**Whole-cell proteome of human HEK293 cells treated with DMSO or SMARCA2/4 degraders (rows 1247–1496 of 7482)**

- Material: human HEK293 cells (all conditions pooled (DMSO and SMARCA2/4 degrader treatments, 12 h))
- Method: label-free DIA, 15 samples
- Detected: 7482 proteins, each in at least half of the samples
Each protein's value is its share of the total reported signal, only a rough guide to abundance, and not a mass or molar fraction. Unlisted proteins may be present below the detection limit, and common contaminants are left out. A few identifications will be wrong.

- MAPRE1; 0.014%
- TMED4; 0.014%
- ABCB1; 0.014%
- NAT10; 0.014%
- CHLSN; 0.014%
- PON2; 0.014%
- CHMP4B; 0.014%
- SPRYD4; 0.014%
- SEPTIN2; 0.014%
- OPA3; 0.014%
- NUP88; 0.014%
- SPTLC1; 0.014%
- SCAF4; 0.014%
- UBE2M; 0.014%
- POLDIP3; 0.014%
- FUCA2; 0.014%
- LAS1L; 0.014%
- HSPH1; 0.014%
- LAP3; 0.014%
- CPNE1; 0.014%
- MICOS13; 0.014%
- NUP155; 0.014%
- AP1G1; 0.014%
- NUP85; 0.014%
- G6PD; 0.014%
- MRPS28; 0.014%
- CRYZ; 0.014%
- PSMD2; 0.014%
- UBE2G2; 0.014%
- CRTAP; 0.014%
- VAMP7; 0.014%
- CD99; 0.014%
- NOP53; 0.014%
- ZC3H11A; 0.014%
- TMX2; 0.014%
- SMCHD1; 0.014%
- UBE2V2; 0.014%
- EPCAM; 0.014%
- RAD50; 0.014%
- CDK5RAP3; 0.014%
- ATL2; 0.014%
- MRPS26; 0.014%
- PRCP; 0.014%
- MDN1; 0.014%
- SLC7A5; 0.014%
- PSMD7; 0.014%
- MRPS35; 0.014%
- HIBADH; 0.014%
- JAGN1; 0.014%
- NEU1; 0.014%
- EXOSC6; 0.014%
- TAPBP; 0.014%
- STRBP; 0.014%
- ILVBL; 0.014%
- ABCF2; 0.014%
- SAE1; 0.014%
- MT-ND4; 0.014%, detected in 14 of 15
- UPF1; 0.014%
- GORASP2; 0.014%
- SNU13; 0.014%
- LRRC47; 0.014%
- DTYMK; 0.014%
- CDKAL1; 0.014%
- FARSA; 0.014%
- NIPBL; 0.014%
- CLTB; 0.014%
- USP7; 0.014%
- LSS; 0.014%
- NOL9; 0.014%
- MPC2; 0.014%
- NDUFA2; 0.014%
- RRAS2; 0.014%
- BAZ1B; 0.014%
- MRPS9; 0.014%
- MGST3; 0.014%
- MCM2; 0.014%
- HNRNPH2; 0.014%, detected in 14 of 15
- SNX3; 0.014%
- UBE2L3; 0.013%
- LSM3; 0.013%, detected in 13 of 15
- HDGF; 0.013%
- SMC2; 0.013%
- IKBIP; 0.013%
- SRSF10; 0.013%
- ATP6V1E1; 0.013%
- MRPL16; 0.013%
- SEC16A; 0.013%
- DNAJC7; 0.013%
- USP14; 0.013%
- SNW1; 0.013%
- PIN4; 0.013%
- RBM42; 0.013%
- THOC2; 0.013%
- PRKCA; 0.013%
- ATP6V0A1; 0.013%
- MRPS6; 0.013%
- P4HA1; 0.013%
- DCTN2; 0.013%
- SPEN; 0.013%
- PSMD12; 0.013%
- FIS1; 0.013%
- CD276; 0.013%
- SRSF5; 0.013%
- EMC8; 0.013%
- ACP1; 0.013%
- FAHD1; 0.013%
- ACOT7; 0.013%
- CBR1; 0.013%
- LCP1; 0.013%
- SLC25A10; 0.013%
- SEPTIN11; 0.013%
- TIMM17B; 0.013%
- RAB32; 0.013%
- PYCR2; 0.013%
- ELOC; 0.013%
- HMGB3; 0.013%
- EMG1; 0.013%
- IGF2BP2; 0.013%
- MRPL53; 0.013%
- RNH1; 0.013%
- ENDOD1; 0.013%
- FAM210A; 0.013%
- UQCRB; 0.013%
- XRCC1; 0.013%
- BYSL; 0.013%
- SNAP23; 0.013%
- VPS29; 0.013%
- ELMOD2; 0.013%
- CHORDC1; 0.013%
- NUCKS1; 0.013%
- PLBD2; 0.013%
- VPS4A; 0.013%
- HCCS; 0.013%
- DDX27; 0.013%
- LCLAT1; 0.013%
- SRPK1; 0.013%
- TJP2; 0.013%
- ATP13A1; 0.013%
- CIRBP; 0.013%
- MBOAT7; 0.013%
- YME1L1; 0.013%
- PRAF2; 0.013%
- PPP1R12A; 0.013%
- EMC6; 0.013%, detected in 14 of 15
- BTF3L4; 0.013%
- SEC62; 0.013%
- RPA1; 0.013%
- CD44; 0.013%
- TPR; 0.013%
- PVR; 0.013%
- NCOA5; 0.013%
- CAD; 0.013%
- CCDC86; 0.013%
- BAX; 0.013%
- ECI2; 0.013%
- TMX4; 0.013%
- UBTF; 0.013%
- HIBCH; 0.013%
- SEPTIN9; 0.013%
- EMC10; 0.013%
- NPM3; 0.013%, detected in 13 of 15
- CXADR; 0.013%
- PALS2; 0.013%
- CYFIP1; 0.013%
- CPSF3; 0.013%
- SORT1; 0.013%
- NMT1; 0.013%
- PTPN1; 0.013%
- DNAJC11; 0.012%
- GM2A; 0.012%
- SRP54; 0.012%
- SART1; 0.012%
- PSMA2; 0.012%
- RBM10; 0.012%
- NOP10; 0.012%
- TEX10; 0.012%
- RPS27L; 0.012%
- TST; 0.012%
- SUPT5H; 0.012%
- USP5; 0.012%
- DHRS7B; 0.012%
- PSMB7; 0.012%
- ATP5IF1; 0.012%
- PSMD6; 0.012%
- NAPG; 0.012%
- MRPL1; 0.012%
- EIF4G2; 0.012%
- MAT2A; 0.012%
- AIMP2; 0.012%
- NUP160; 0.012%
- PPIH; 0.012%
- NCBP3; 0.012%
- GLYR1; 0.012%
- POLE3; 0.012%
- RP2; 0.012%
- PRKACB; 0.012%
- MCM7; 0.012%
- ZNF512; 0.012%
- SCRIB; 0.012%
- MCM6; 0.012%
- CCAR2; 0.012%
- HMGN2; 0.012%
- ERGIC1; 0.012%
- PSPC1; 0.012%
- PSMD3; 0.012%
- POLR2E; 0.012%
- RECQL; 0.012%
- NUDT16L1; 0.012%
- DNAJC3; 0.012%
- PIN1; 0.012%
- CAV1; 0.012%
- COX7B; 0.012%
- LPCAT1; 0.012%
- FXR1; 0.012%
- XPO5; 0.012%
- CTPS1; 0.012%
- HMOX2; 0.012%
- ACAA1; 0.012%
- DNMT1; 0.012%
- USP10; 0.012%
- NSFL1C; 0.012%
- RPA2; 0.012%
- NCBP1; 0.012%
- STIM1; 0.012%
- YIPF3; 0.012%
- TARS2; 0.012%
- TSR1; 0.012%
- ITGA5; 0.012%
- SF3B4; 0.012%
- ICMT; 0.012%, detected in 12 of 15
- MRPL39; 0.012%
- FKBP9; 0.012%
- PRRC2C; 0.012%
- FABP5; 0.012%
- PSMC3; 0.012%
- PSMB4; 0.012%
- GAA; 0.012%
- DNM2; 0.012%
- MRTO4; 0.012%
- CRKL; 0.012%
- H1-0; 0.012%
- CWC15; 0.012%
- ADNP; 0.012%
- YLPM1; 0.012%
- NAA15; 0.012%
- HDHD5; 0.012%
- ACTG2; 0.012%, detected in 11 of 15
- BPNT2; 0.012%
- PLRG1; 0.012%
- NDUFB8; 0.012%